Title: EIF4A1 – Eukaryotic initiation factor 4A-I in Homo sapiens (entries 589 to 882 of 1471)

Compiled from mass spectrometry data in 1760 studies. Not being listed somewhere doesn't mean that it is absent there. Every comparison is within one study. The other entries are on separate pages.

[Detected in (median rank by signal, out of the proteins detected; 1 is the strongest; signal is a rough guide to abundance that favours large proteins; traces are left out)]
- BPH1 cells [no. 150 of 1600 (1 study)]
- adrenal gland [no. 300 of 6300 (3 studies, 260 to 370)]
- thoracic aorta [no. 310 of 6800 (1 study)]
- THP-1 macrophages (Homo sapiens with Vaccinia virus) [no. 320 of 7200 (1 study)]
- stem cell-derived islets [no. 260 of 4700 (1 study)]
- monocyte-derived mature dendritic cells (Homo sapiens with Human alphaherpesvirus 2) [no. 240 of 3900 (1 study)]
- colorectal adenoma [no. 270 of 5200 (2 studies, 120 to 430)]
- anterior lens capsule [no. 280 of 5500 (1 study)]
- AMO-1 cells [no. 280 of 5300 (1 study)]
- esophageal epithelium [no. 190 of 2500 (1 study)]
- articular chondrocytes [no. 240 of 4000 (2 studies, 170 to 320)]
- intervertebral disc (Homo sapiens with Mycobacterium tuberculosis) [no. 140 of 1400 (1 study)]
- iPSC-derived endothelial cells [no. 320 of 6700 (1 study)]
- 3D intestinal model [no. 130 of 1100 (1 study)]
- OKF6/TERT1 cells [no. 250 of 4100 (1 study)]
- diffuse intrinsic pontine glioma cells [no. 200 of 2600 (1 study)]
- colon mucosa [no. 240 of 3700 (4 studies, 160 to 350)]
- cardiac organoids [no. 280 of 5000 (2 studies, 220 to 340)]
- blood outgrowth endothelial cells [no. 360 of 8300 (1 study)]
- MDA-MB-435 cells [no. 180 of 2000 (1 study)]
- U1 cells (Homo sapiens with Human immunodeficiency virus 1) [no. 320 of 6400 (1 study)]
- jejunal mucosa [no. 320 of 6400 (1 study)]
- synovial fibroblasts [no. 190 of 2200 (3 studies, 39 to 1400)]
- epithelium overlying fibroblastic foci [no. 200 of 2500 (1 study)]
- iPSC-derived skeletal muscle cells [no. 140 of 1200 (1 study)]
- cortical plate [no. 210 of 2600 (1 study)]
- internal thoracic artery endothelial cells [no. 220 of 3000 (1 study)]
- neuroblastoma cells [no. 160 of 1600 (3 studies, 70 to 170)]
- osteoblasts [no. 350 of 7100 (1 study)]
- KMS-34 cells [no. 280 of 4700 (1 study)]
- liver spheroids [no. 250 of 3700 (2 studies, 200 to 310)]
- colon [no. 270 of 4300 (9 studies, middle half 170 to 390)]
- HCA2 fibroblasts [no. 180 of 2000 (1 study)]
- tumor [no. 330 of 6200 (1 study)]
- DAOY cells [no. 320 of 5900 (2 studies, 16 to 630)]
- exocrine pancreas [no. 320 of 5800 (2 studies, 180 to 470)]
- ascending colon [no. 200 of 2300 (1 study)]
- HepaRG cells [no. 200 of 2200 (3 studies, 160 to 410)]
- primary hepatocytes [no. 300 of 4900 (3 studies, 240 to 590)]
- glioblastoma stem cells [no. 230 of 2900 (2 studies, 110 to 350)]
- Panc 10.05 cells [no. 320 of 5500 (1 study)]
- skin-derived mast cells [no. 280 of 4100 (1 study)]
- RH36 cells [no. 280 of 4300 (1 study)]
- gingival crevicular fluid (Homo sapiens with microbial community) [no. 220 of 2500 (1 study)]
- differentiated neurons [no. 250 of 3200 (1 study)]
- small airway [no. 220 of 2600 (1 study)]
- bone marrow mesenchymal stromal cells [no. 300 of 4800 (2 studies, 160 to 450)]
- rectal cancer [no. 280 of 4000 (1 study)]
- oocytes [no. 190 of 1900 (1 study)]
- Caco-2 cells [no. 300 of 4500 (7 studies, 32 to 640)]
- placental villi (Homo sapiens with Zika virus) [no. 250 of 3200 (1 study)]
- intervertebral disc [no. 160 of 1400 (1 study)]
- oral squamous cell carcinoma tissue [no. 180 of 1700 (1 study)]
- prostate [no. 220 of 2500 (3 studies, 180 to 420)]
- upper respiratory tract swabs (Homo sapiens with Severe acute respiratory syndrome coronavirus 2) [no. 160 of 1200 (1 study)]
- nasal epithelium ALI culture (Homo sapiens with Severe acute respiratory syndrome coronavirus 2) [no. 290 of 4300 (1 study)]
- placental villi [no. 260 of 3200 (1 study)]
- ABC-1 cells [no. 260 of 3300 (1 study)]
- pelvis [no. 340 of 5400 (1 study)]
- fibroblasts (Homo sapiens with human cytomegalovirus) [no. 370 of 6600 (1 study)]
- H292 cells [no. 190 of 1700 (1 study)]
- iPSC-derived astrocytes [no. 370 of 6800 (3 studies, 320 to 480)]
- HFFF-TERT fibroblasts (Homo sapiens with human cytomegalovirus) [no. 350 of 5800 (1 study)]
- adipocytes [no. 280 of 3700 (2 studies, 140 to 420)]
- germinal vesicle oocytes [no. 360 of 6000 (1 study)]
- CD8+ T cell clones [no. 250 of 2800 (1 study)]
- metastatic pancreatic ductal adenocarcinoma tumor [no. 390 of 7000 (1 study)]
- craniopharyngioma [no. 280 of 3600 (1 study)]
- skin tumor [no. 110 of 530 (1 study)]
- MEG-01 cells [no. 400 of 7300 (2 studies, 360 to 450)]
- kidney tubules [no. 330 of 5000 (1 study)]
- 1BR3-hTERT cells [no. 410 of 7400 (1 study)]
- monocytes [no. 260 of 2900 (4 studies, 110 to 370)]
- tumor interstitial fluid [no. 180 of 1400 (2 studies, 160 to 190)]
- 2-cell embryo [no. 370 of 6100 (1 study)]
- hepatocyte spheroids [no. 270 of 3200 (3 studies, 220 to 450)]
- SNU-C5 cells (Homo sapiens with Escherichia coli) [no. 460 of 9100 (1 study)]
- nasal epithelium ALI culture [no. 320 of 4300 (1 study)]
- endometrium [no. 310 of 4000 (1 study)]
- high-grade glioma [no. 290 of 3500 (2 studies, 94 to 480)]
- pancreatic tumor stroma [no. 220 of 1900 (1 study)]
- OMM2.3 cells [no. 280 of 3300 (1 study)]
- ovary [no. 300 of 3600 (2 studies, 150 to 440)]
- proximal tubular epithelial cells [no. 400 of 6400 (1 study)]
- pancreatic stellate cells [no. 260 of 2800 (2 studies, 120 to 410)]
- pheochromocytoma cells [no. 300 of 3600 (1 study)]
- tumor-associated macrophages [no. 350 of 4700 (2 studies, 64 to 630)]
- placenta [no. 210 of 1600 (3 studies, 57 to 500)]
- tubulointerstitium [no. 190 of 1300 (1 study)]
- pancreatic cancer cell lines [no. 310 of 3500 (1 study)]
- vertebral bone marrow [no. 140 of 760 (1 study)]
- lung [no. 280 of 2900 (10 studies, middle half 240 to 430)]
- skin [no. 240 of 2000 (15 studies, middle half 170 to 350)]
- vertebra [no. 400 of 5700 (1 study)]
- paraganglioma [no. 310 of 3500 (1 study)]
- fibroblasts (Homo sapiens with Murine respirovirus) [no. 460 of 7300 (1 study)]
- 3D intestinal model (Homo sapiens with Entamoeba histolytica) [no. 190 of 1200 (1 study)]
- fibroblastic foci [no. 240 of 2000 (2 studies)]
- pelvis bone marrow [no. 410 of 5500 (1 study)]
- pancreatic tumor [no. 390 of 5100 (4 studies, 160 to 850)]
- RT-112 cells [no. 280 of 2600 (2 studies, 140 to 420)]
- patient-derived glioblastoma cells [no. 350 of 4100 (1 study)]
- tonsil [no. 330 of 3600 (2 studies, 300 to 370)]
- ocular surface [no. 220 of 1600 (1 study)]
- bone marrow [no. 340 of 3800 (2 studies, 150 to 530)]
- OV231 cells [no. 470 of 7200 (1 study)]
- HFFF-TERT fibroblasts (Homo sapiens with Vaccinia virus) [no. 470 of 6900 (2 studies, 410 to 530)]
- lung airway cells [no. 220 of 1500 (1 study)]
- ovarian clear cell carcinoma cells [no. 440 of 6100 (1 study)]
- myotubes [no. 290 of 2500 (3 studies, 41 to 330)]
- Calu-3 cells [no. 490 of 7400 (2 studies, 260 to 730)]
- infected red blood cells (Plasmodium falciparum with Homo sapiens) [no. 250 of 1900 (1 study)]
- pancreatic neuroendocrine neoplasm [no. 480 of 7000 (1 study)]
- neutrophils [no. 320 of 3100 (4 studies, 290 to 570)]
- kidney cortex [no. 320 of 3100 (3 studies, 51 to 660)]
- epidermis of skin equivalent [no. 350 of 3700 (1 study)]
- duodenum [no. 220 of 1500 (1 study)]
- SNU-423 cells [no. 470 of 6600 (1 study)]
- lung adenocarcinoma cells [no. 440 of 5600 (3 studies, 84 to 530)]
- endothelial cells [no. 300 of 2700 (2 studies, 170 to 440)]
- urinary bladder [no. 400 of 4600 (1 study)]
- SNU-C5 cells [no. 530 of 8000 (1 study)]
- liver [no. 410 of 4700 (21 studies, middle half 290 to 530)]
- ileum [no. 360 of 3500 (1 study)]
- bone marrow-derived mesenchymal stromal cells [no. 150 of 650 (1 study)]
- colon submucosa/wall [no. 330 of 3000 (1 study)]
- HFFF-TERT fibroblasts [no. 500 of 6900 (2 studies, 440 to 560)]
- HFFF-TERT fibroblasts (Homo sapiens with Human betaherpesvirus 5) [no. 510 of 7000 (2 studies, 350 to 670)]
- ileal surface epithelium [no. 200 of 1100 (1 study)]
- sperm [no. 320 of 2600 (9 studies, middle half 220 to 490)]
- brain [no. 420 of 4500 (4 studies, 230 to 1300)]
- medulloblastoma [no. 550 of 7700 (2 studies, 510 to 590)]
- alveolar type 2 epithelial cells [no. 320 of 2600 (1 study)]
- articular cartilage [no. 400 of 3800 (2 studies, 200 to 590)]
- mesangial cells [no. 530 of 6800 (1 study)]
- lens [no. 190 of 880 (2 studies, 130 to 250)]
- breast [no. 310 of 2300 (6 studies, 170 to 360)]
- adrenal medulla [no. 320 of 2400 (1 study)]
- jejunal enterocytes [no. 510 of 6200 (1 study)]
- cervix [no. 140 of 460 (1 study)]
- skeletal muscle myotubes [no. 390 of 3400 (2 studies, 150 to 620)]
- tear fluid [no. 350 of 2700 (6 studies, 240 to 520)]
- medulloblastoma tumor [no. 610 of 8300 (1 study)]
- metastatic tumor [no. 310 of 2100 (1 study)]
- hepatocytes [no. 400 of 3500 (7 studies, 300 to 480)]
- gingiva [no. 260 of 1400 (1 study)]
- astrocytes (Homo sapiens with Severe acute respiratory syndrome coronavirus 2) [no. 510 of 5600 (1 study)]
- PEO1 cells [no. 550 of 6300 (1 study)]
- red blood cells [no. 170 of 620 (6 studies, 100 to 280)]
- SK-BR-3 cells [no. 520 of 5600 (3 studies, 120 to 990)]
- sonicate fluid [no. 310 of 1900 (2 studies, 190 to 430)]
- bronchoalveolar lavage fluid [no. 310 of 1900 (4 studies, 230 to 1300)]
- distal colon [no. 280 of 1600 (1 study)]
- NCI-H929 cells [no. 660 of 8500 (1 study)]
- glomeruli [no. 290 of 1600 (3 studies, 130 to 1500)]
- pericytes [no. 590 of 6500 (1 study)]
- intermediate monocytes [no. 480 of 4100 (1 study)]
- alveoli [no. 280 of 1400 (1 study)]
- stem cell-derived cardiomyocyte aggregates [no. 470 of 4000 (1 study)]
- NB1 cells [no. 690 of 8300 (2 studies, 180 to 1200)]
- exocrine pancreas parenchyma [no. 370 of 2500 (1 study)]
- interventricular septum [no. 560 of 5400 (1 study)]
- platelets [no. 420 of 3100 (7 studies, 130 to 560)]
- lung alveoli [no. 310 of 1700 (1 study)]
- blood neutrophils [no. 480 of 3800 (9 studies, middle half 340 to 620)]
- prostate cancer organoids [no. 650 of 7100 (1 study)]
- 1411H cells [no. 350 of 2100 (1 study)]
- JJN-3 cells [no. 710 of 8400 (1 study)]
- lung fibroblasts on scaffold [no. 160 of 390 (1 study)]
- proximal colon [no. 310 of 1600 (1 study)]
- skeletal muscle organoids [no. 240 of 920 (1 study)]
- leukocytes [no. 240 of 880 (1 study)]
- testicular peritubular cells [no. 270 of 1200 (1 study)]
- pancreas [no. 480 of 3600 (6 studies, 130 to 740)]
- prefrontal cortex [no. 740 of 8500 (1 study)]
- lung microvascular endothelial cells [no. 550 of 4600 (1 study)]
- anus [no. 410 of 2600 (1 study)]
- MDA-MB-231-LM2 cells [no. 620 of 5600 (1 study)]
- left ventricle myocardium [no. 430 of 2700 (2 studies, 400 to 470)]
- Hep3B2.1-7 cells [no. 680 of 6600 (1 study)]
- parietal cortex [no. 510 of 3700 (1 study)]
- hair shaft [no. 180 of 440 (3 studies, 80 to 180)]
- bile [no. 390 of 2000 (2 studies, 320 to 450)]
- HBLAK cells [no. 420 of 2400 (1 study)]
- occipital cortex [no. 540 of 3800 (1 study)]
- intracellular in epithelial cells (Pseudomonas aeruginosa with Homo sapiens) [no. 560 of 4200 (1 study)]
- bile duct [no. 460 of 2800 (2 studies)]
- pericytes (Homo sapiens with Human immunodeficiency virus 1 with Severe acute respiratory syndrome coronavirus 2) [no. 720 of 6500 (1 study)]
- sputum [no. 420 of 2200 (2 studies, 340 to 500)]
- HaCaT cells (Homo sapiens with Human alphaherpesvirus 1) [no. 680 of 5800 (1 study)]
- skull bone marrow [no. 590 of 4300 (1 study)]
- CD4+CCR6+ T cells [no. 630 of 5000 (1 study)]
- air-liquid interface bronchial epithelial cultures (Homo sapiens with Rhinovirus C) [no. 400 of 1900 (1 study)]
- substantia nigra [no. 630 of 4800 (3 studies, 400 to 1800)]
- K029A cells [no. 750 of 6600 (1 study)]
- CD3+ T cells [no. 520 of 3100 (1 study)]
- right ventricle myocardium [no. 480 of 2600 (1 study)]
- pericytes (Homo sapiens with Severe acute respiratory syndrome coronavirus 2) [no. 750 of 6500 (1 study)]
- temporal lobe [no. 580 of 3800 (1 study)]
- intestinal organoid monolayers (Homo sapiens with microbial community) [no. 750 of 6300 (1 study)]
- astrocytes (Homo sapiens with Human immunodeficiency virus 1 with Severe acute respiratory syndrome coronavirus 2) [no. 700 of 5600 (1 study)]
- meningioma [no. 380 of 1600 (2 studies, 240 to 510)]
- blood platelets [no. 420 of 1900 (3 studies, 270 to 560)]
- olfactory mucosa [no. 550 of 3300 (1 study)]
- testis [no. 600 of 3900 (2 studies, 320 to 880)]
- heart [no. 570 of 3500 (4 studies, 390 to 1400)]
- medulla-derived Silk-Ovarioids [no. 240 of 580 (1 study)]
- SaOS-2 cells [no. 720 of 5400 (2 studies, 180 to 1200)]
- mature scar [no. 370 of 1400 (1 study)]
- temporal artery [no. 640 of 4200 (1 study)]
- SEM cells [no. 890 of 8100 (1 study)]
- skull [no. 640 of 4200 (2 studies, 450 to 840)]
- follicular fluid [no. 320 of 980 (1 study)]
- glomerulus [no. 430 of 1800 (5 studies, 260 to 1100)]
- umbilical artery [no. 230 of 500 (1 study)]
- blood [no. 320 of 950 (3 studies, 180 to 340)]
- amnion [no. 480 of 2100 (1 study)]
- iPSC-derived neural cells [no. 950 of 8300 (1 study)]
- aortic valve [no. 650 of 3800 (1 study)]
- B cells [no. 560 of 2900 (3 studies, 150 to 3800)]
- terminal ileum [no. 410 of 1500 (1 study)]
- thrombus [no. 450 of 1800 (2 studies, 390 to 500)]
- tear fluid and conjunctival cells [no. 350 of 1100 (1 study)]
- vestibular schwannoma [no. 250 of 530 (1 study)]
- occipital artery [no. 700 of 4200 (1 study)]
- exhaled breath condensate (Homo sapiens with Mycobacterium tuberculosis) [no. 170 of 240 (1 study)]
- gastric tumor tissue [no. 420 of 1500 (1 study)]
- intestine [no. 540 of 2400 (2 studies, 120 to 960)]
- subcutaneous adipose tissue [no. 620 of 3100 (4 studies, 490 to 840)]
- cortex-derived Silk-Ovarioids [no. 270 of 580 (1 study)]
- chorionic villi [no. 380 of 1100 (2 studies, 140 to 610)]
- medulla oblongata [no. 600 of 2900 (1 study)]
- breast lobules [no. 340 of 900 (1 study)]
- synovial membrane [no. 940 of 7000 (1 study)]
- retina [no. 730 of 4100 (2 studies, 630 to 830)]
- endometrial organoids [no. 370 of 1100 (1 study)]
- fibroblasts (Homo sapiens with Human betaherpesvirus 5) [no. 980 of 6900 (1 study)]
- cartilage chondrocytes [no. 660 of 3100 (1 study)]
- dermal interstitial fluid [no. 430 of 1300 (1 study)]
- mammary xenograft tumor (Homo sapiens with Mus musculus) [no. 1100 of 8100 (1 study)]
- HCT-15 cells [no. 970 of 5900 (2 studies, 41 to 1900)]
- seminal vesicle [no. 540 of 1800 (1 study)]
- brown adipocytes [no. 700 of 3100 (1 study)]
- abdominal aorta [no. 310 of 600 (1 study)]
- nasal mucosa [no. 630 of 2400 (2 studies, 210 to 1100)]
- thyroid [no. 570 of 1900 (3 studies, 420 to 810)]
- uterine fluid [no. 640 of 2400 (1 study)]
- gastric tumor tissue immune cells [no. 530 of 1600 (1 study)]
- appendix [no. 600 of 2000 (1 study)]
- pleura [no. 1000 of 5500 (1 study)]
- skeletal muscle [no. 730 of 2800 (10 studies, middle half 490 to 1200)]
- lymph node [no. 620 of 2000 (1 study)]
- carotid atherosclerotic plaque [no. 750 of 3000 (2 studies, 600 to 910)]
- frontal cortex [no. 860 of 3900 (4 studies, 310 to 2400)]
- left atrial appendage [no. 640 of 2200 (1 study)]
- sural nerve [no. 430 of 920 (1 study)]
- kidney [no. 770 of 3000 (9 studies, middle half 520 to 790)]
- pancreatic stroma [no. 630 of 2000 (1 study)]
- vitreous humor [no. 330 of 540 (1 study)]
- inner limiting membrane [no. 370 of 670 (1 study)]
- nasal secretions [no. 540 of 1400 (1 study)]
- choroid plexus organoids [no. 1200 of 6300 (1 study)]
- visceral adipose tissue [no. 690 of 2300 (3 studies, 640 to 900)]
- epiretinal membrane [no. 500 of 1200 (1 study)]
- kidney tubulointerstitium [no. 1200 of 6800 (1 study)]
- gastric tumor stroma [no. 590 of 1500 (1 study)]
- right atrium [no. 1100 of 5200 (2 studies, 720 to 1500)]
- left ventricle [no. 1100 of 5000 (3 studies, 330 to 1500)]
- skeletal muscle fibers [no. 720 of 2200 (7 studies, 340 to 1000)]
- soleus muscle [no. 1100 of 4700 (2 studies, 1000 to 1100)]
- meninges [no. 820 of 2800 (2 studies, 760 to 890)]
- Purkinje cells [no. 910 of 3400 (1 study)]
- skin mast cells [no. 850 of 2900 (1 study)]
- trigeminal ganglion [no. 790 of 2300 (1 study)]
- sweat [no. 530 of 940 (1 study)]
- iPSC-derived neuronal cells [no. 1500 of 7600 (1 study)]
- femoral artery [no. 1100 of 3600 (1 study)]
- drain fluid [no. 680 of 1500 (1 study)]
- dental plaque (microbial community with Homo sapiens) [no. 880 of 2500 (1 study)]
- surgical drain fluid [no. 740 of 1700 (1 study)]
- cerebellum [no. 1100 of 3500 (4 studies, 420 to 1300)]
- adipose tissue mast cells [no. 1000 of 3000 (1 study)]
- left atrium [no. 1400 of 5300 (1 study)]
- mural thrombus [no. 780 of 1700 (1 study)]
- urine [no. 900 of 2300 (3 studies, 360 to 1600)]
- blood serum [no. 600 of 980 (2 studies, 420 to 770)]
- mitral valve [no. 1100 of 3000 (1 study)]
- amygdala [no. 820 of 1700 (1 study)]
- blood plasma [no. 660 of 1100 (2 studies, 580 to 740)]
- MCF7 and T47D cells [no. 1700 of 7400 (1 study)]
- carotid artery [no. 940 of 2200 (1 study)]
- heart left ventricle [no. 1300 of 4000 (4 studies, 460 to 1400)]
- olfactory bulb [no. 1100 of 2700 (1 study)]
- spleen [no. 1200 of 3200 (1 study)]